Anti-CD3 restimulation for 4.5 h versus IL-2 alone in wild-type mouse cytotoxic T lymphocytes

Effector CD8+ T cells were generated in vitro and kept in IL-2. They were then either left alone or restimulated through the T-cell receptor on plate-bound anti-CD3 antibody for 4.5 h. The comparison captures the early protein response of CTLs to antigen-receptor engagement.

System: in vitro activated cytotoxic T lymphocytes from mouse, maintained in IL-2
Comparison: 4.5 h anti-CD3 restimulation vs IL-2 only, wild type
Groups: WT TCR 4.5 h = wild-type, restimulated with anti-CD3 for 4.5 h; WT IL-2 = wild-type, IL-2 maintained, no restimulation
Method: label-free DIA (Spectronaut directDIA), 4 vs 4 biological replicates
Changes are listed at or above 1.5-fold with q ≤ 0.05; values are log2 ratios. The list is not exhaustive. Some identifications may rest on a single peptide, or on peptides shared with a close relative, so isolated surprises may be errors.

Of 6745 proteins tested, 61 were higher and 10 lower in “WT TCR 4.5 h” than in “WT IL-2”.

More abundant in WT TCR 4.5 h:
gene	name	log2 fold change	consistent replicates
Egr2	E3 SUMO-protein ligase EGR2	+9.6	4/4
Ifng	Interferon gamma	+6.3	4/4
Ccl1	C-C motif chemokine 1	+5.6	4/4
Nr4a2	Nuclear receptor subfamily 4 group A member 2	+5.6	4/4
Il10	Interleukin-10	+5.5	4/4
Ccl3	C-C motif chemokine 3	+5.2	4/4
Nr4a3	Nuclear receptor subfamily 4 group A member 3	+5.0	4/4
Csf2	Granulocyte-macrophage colony-stimulating factor	+4.9	4/4
Furin	Furin	+4.5	4/4
Sema7a	Semaphorin-7A	+4.5	4/4
Crabp2	Cellular retinoic acid-binding protein 2	+4.0	4/4
Tnfsf9	Tumor necrosis factor ligand superfamily member 9	+3.4	4/4
Dnaaf2	Protein kintoun	+3.3	4/4
Il24	Interleukin-24	+3.1	4/4
Ndc80	Kinetochore protein NDC80 homolog	+3.0	4/4
Egr1	Early growth response protein 1	+3.0	4/4
Srxn1	Sulfiredoxin-1	+2.7	4/4
Pdcd1	Programmed cell death protein 1	+2.7	4/4
Spin4	Spindlin-4	+2.6	4/4
Tagap	T-cell activation Rho GTPase-activating protein	+2.3	4/4
Nr4a1	Nuclear receptor subfamily 4 group A member 1	+2.3	4/4
Tagap1	T-cell activation GTPase-activating protein 1	+2.3	4/4
Spp1	Osteopontin	+2.3	4/4
Atp5mc2/Atp5mc3/Atp5mc1	ATP synthase F(0) complex subunit C2, mitochondrial	+2.1	4/4
Kdm6b	Lysine-specific demethylase 6B	+2.0	4/4
Junb	Transcription factor JunB	+1.9	4/4
Il1a	Interleukin-1 alpha	+1.8	4/4
Atf3	Cyclic AMP-dependent transcription factor ATF-3	+1.8	4/4
Myo6	Unconventional myosin-VI	+1.7	3/3
Irf8	Interferon regulatory factor 8	+1.7	4/4
Zkscan1	Zinc finger protein with KRAB and SCAN domains 1	+1.7	4/4
Lta	Lymphotoxin-alpha	+1.6	4/4
Tbx21	T-box transcription factor TBX21	+1.5	4/4
Ctla4	Cytotoxic T-lymphocyte protein 4	+1.5	4/4
Nab2	NGFI-A-binding protein 2	+1.4	4/4
Rel	Proto-oncogene c-Rel	+1.4	4/4
Maff	Transcription factor MafF	+1.4	4/4
Slamf1	Signaling lymphocytic activation molecule	+1.2	4/4
Plek	Pleckstrin	+1.2	4/4
Tnfrsf4	Tumor necrosis factor receptor superfamily member 4	+1.2	4/4
Gem	GTP-binding protein GEM	+1.1	4/4
Lilrb4a	Leukocyte immunoglobulin-like receptor subfamily B member 4A	+1.1	4/4
Ier5	Immediate early response gene 5 protein	+1.1	4/4
Krt8	Keratin, type II cytoskeletal 8	+1.1	4/4
Ccnd2	G1/S-specific cyclin-D2	+1.1	4/4
Fosl2	Fos-related antigen 2	+1.0	4/4
Traf1	TNF receptor-associated factor 1	+1.0	4/4
Pim1	Serine/threonine-protein kinase pim-1	+1.0	4/4
Nab1	NGFI-A-binding protein 1	+1.0	4/4
Icam1	Intercellular adhesion molecule 1	+0.9	4/4
Dnmt3a	DNA (cytosine-5)-methyltransferase 3A	+0.9	4/4
Fbxo11	F-box only protein 11	+0.9	4/4
Rrad	GTP-binding protein RAD	+0.9	4/4
Cd69	Early activation antigen CD69	+0.8	4/4
Rgs1	Regulator of G-protein signaling 1	+0.8	4/4
Krt19	Keratin, type I cytoskeletal 19	+0.7	4/4
Cdkn1a	Cyclin-dependent kinase inhibitor 1	+0.7	4/4
Slco4a1	Solute carrier organic anion transporter family member 4A1	+0.7	4/4
Rilpl2	RILP-like protein 2	+0.6	4/4
Stat5a	Signal transducer and activator of transcription 5A	+0.6	4/4
Notch1	Neurogenic locus notch homolog protein 1	+0.6	4/4

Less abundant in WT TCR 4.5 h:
symbol	description	log2 fold change	consistent replicates
Txnip	Thioredoxin-interacting protein	-1.9	4/4
Tnfrsf1b	Tumor necrosis factor receptor superfamily member 1B	-1.8	4/4
Sla2	Src-like-adapter 2	-1.5	4/4
Pdcd4	Programmed cell death protein 4	-1.4	4/4
Arl4c	ADP-ribosylation factor-like protein 4C	-1.3	4/4
Cytip	Cytohesin-interacting protein	-1.2	4/4
Ccdc82	Coiled-coil domain-containing protein 82	-1.0	4/4
Sema4d	Semaphorin-4D	-0.9	4/4
Ripor2	Rho family-interacting cell polarization regulator 2	-0.9	4/4
Adam19	Disintegrin and metalloproteinase domain-containing protein 19	-0.8	4/4

The increases are classic TCR-response genes: Egr1 and Egr2, the Nr4a family, interferon gamma, IL-10, GM-CSF, the chemokines Ccl1 and Ccl3, 4-1BB ligand and PD-1. Txnip, which restrains glucose uptake, falls, as is usual when T cells are activated.